# Sox11 Transcription factor SOX-11, Mus musculus

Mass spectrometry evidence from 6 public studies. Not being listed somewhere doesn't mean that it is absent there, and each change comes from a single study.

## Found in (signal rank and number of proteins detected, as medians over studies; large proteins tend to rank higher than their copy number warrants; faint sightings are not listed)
- embryonic cerebral cortex: #3400 of 6200 (2 studies, 2600 to 4100)
- embryo head: #4700 of 7400 (1 study)
- neural progenitor cells: #4400 of 6300 (1 study)

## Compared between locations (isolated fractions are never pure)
- nucleus vs whole cell input — mouse neural stem cells — 1.7× higher (n=4)

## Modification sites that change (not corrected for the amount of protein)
- S244 phosphorylation (Q7M6Y2): etoposide (0.5 µM, 4 h) vs untreated — mouse embryonic stem cells grown in SILAC medium — 1.8× lower (n=2)
- S253 phosphorylation (Q7M6Y2): etoposide (0.5 µM, 4 h) vs untreated — mouse embryonic stem cells grown in SILAC medium — 1.7× lower (n=2)
- S289 phosphorylation (Q7M6Y2): etoposide (0.5 µM, 4 h) vs untreated — mouse embryonic stem cells grown in SILAC medium — 2.6× lower (n=2)